## GDS1 Protein GDS1, Saccharomyces cerevisiae [P41913]

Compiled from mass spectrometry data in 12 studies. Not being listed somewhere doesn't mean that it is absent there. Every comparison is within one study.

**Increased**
  Saccharomyces cerevisiae cells; 2 h recovery vs YPE growth, wild type: 2.7-fold (n=3)

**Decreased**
  wild-type Saccharomyces cerevisiae cells grown in SCD medium; tunicamycin (4 h) vs untreated: quantified only in WT untreated (n=4)
  whole-cell extract of alpha-factor G1-arrested Saccharomyces cerevisiae cells; Zeocin vs untreated, in wild-type cells: 1.5-fold (n=3)
  whole-cell extract of alpha-factor G1-arrested Saccharomyces cerevisiae cells; Zeocin vs untreated, in arp8 deletion cells: 1.6-fold (n=3)
  Saccharomyces cerevisiae BY4741 rrp6 deletion cells vs Saccharomyces cerevisiae BY4741 wild-type cells; rrp6 deletion vs wild type, both naive: 1.6-fold (n=4)
  exponentially growing Saccharomyces cerevisiae W303 cells in YEPD medium at 25 °C; ubc4 deletion vs wild type: 1.4-fold (n=3)
  Saccharomyces cerevisiae BY4741 cells; 2 h glycerol at 37°C vs glucose, wild type: 2.9-fold (n=4)
  haploid Saccharomyces cerevisiae cells grown in SCD medium; glucose starvation in SC medium for 1 h vs exponential growth in glucose medium: 1.5-fold (n=4)
  haploid Saccharomyces cerevisiae cells grown in SCD medium; glucose starvation in SC medium for 20 h vs exponential growth in glucose medium: 2.2-fold (n=4)
  haploid Saccharomyces cerevisiae cells grown in SCD medium; prior heat shock vs no heat shock, 1 h glucose starvation with antimycin A: 1.8-fold (n=4)
  haploid Saccharomyces cerevisiae cells grown in SCD medium; prior heat shock vs no heat shock, 20 h glucose starvation with antimycin A: 2-fold (n=4)

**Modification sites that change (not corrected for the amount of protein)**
  S231 phosphorylation (P41913): Saccharomyces cerevisiae wild-type cells grown in synthetic dextrose complete medium; nitrogen starvation vs exponential growth, wild type: 2.1-fold lower (n=6)
  S269 phosphorylation (P41913): Saccharomyces cerevisiae wild-type cells grown in synthetic dextrose complete medium; nitrogen starvation vs exponential growth, wild type: 2.3-fold lower (n=6)
  S359 phosphorylation (P41913): Saccharomyces cerevisiae cells grown in synthetic dextrose complete medium; rapamycin for 1 h vs untreated, in npr1 deletion cells: 1.8-fold lower (n=3)
  S359 phosphorylation (P41913): Saccharomyces cerevisiae wild-type cells grown in synthetic dextrose complete medium; nitrogen starvation vs exponential growth, wild type: 2.1-fold lower (n=6)
  S359 phosphorylation (P41913): Saccharomyces cerevisiae BY4741 cells; starvation vs exponential growth: quantified only in Exponential (n=2)
  S362 phosphorylation (P41913): Saccharomyces cerevisiae wild-type cells grown in synthetic dextrose complete medium; nitrogen starvation vs exponential growth, wild type: 2.4-fold lower (n=6)
  S368 phosphorylation (P41913): Saccharomyces cerevisiae wild-type cells grown in synthetic dextrose complete medium; nitrogen starvation vs exponential growth, wild type: 3.1-fold lower (n=6)
  S382 phosphorylation (P41913): Saccharomyces cerevisiae cells grown in synthetic dextrose complete medium; rapamycin for 1 h vs untreated, in npr1 deletion cells: 1.7-fold lower (n=3)
  S382 phosphorylation (P41913): Saccharomyces cerevisiae wild-type cells grown in synthetic dextrose complete medium; nitrogen starvation vs exponential growth, wild type: 1.8-fold lower (n=6)
  S382 phosphorylation (P41913): Saccharomyces cerevisiae BY4741 cells; starvation vs exponential growth: quantified only in Exponential (n=2)
  S421 phosphorylation (P41913): W303 Saccharomyces cerevisiae cells synchronized in G1 with alpha factor and released; nocodazole mitotic arrest (90 min) vs early S-phase (30 min) after release from G1: 1.6-fold lower (n=3)
  S422 phosphorylation (P41913): Saccharomyces cerevisiae wild-type cells grown in synthetic dextrose complete medium; nitrogen starvation vs exponential growth, wild type: 1.6-fold lower (n=6)
  S423 phosphorylation (P41913): Saccharomyces cerevisiae cells grown in synthetic dextrose complete medium; rim15 deletion vs wild type, both treated with rapamycin for 1 h: 3.4-fold lower (n=3)
  S423 phosphorylation (P41913): W303 Saccharomyces cerevisiae cells synchronized in G1 with alpha factor and released; nocodazole mitotic arrest (90 min) vs early S-phase (30 min) after release from G1: 1.6-fold lower (n=3)
  S423 phosphorylation (P41913): Saccharomyces cerevisiae cells grown in SD medium; heat shock vs exponential growth, both untreated: quantified only in exponential untreated (n=3)
  T363 phosphorylation (P41913): Saccharomyces cerevisiae cells grown in synthetic dextrose complete medium; rapamycin for 1 h vs untreated, in npr1 deletion cells: 1.7-fold lower (n=3)
  T363 phosphorylation (P41913): Saccharomyces cerevisiae wild-type cells grown in synthetic dextrose complete medium; nitrogen starvation vs exponential growth, wild type: 3.4-fold lower (n=6)
  T363 phosphorylation (P41913): Saccharomyces cerevisiae BY4741 cells; starvation vs exponential growth: quantified only in Exponential (n=2)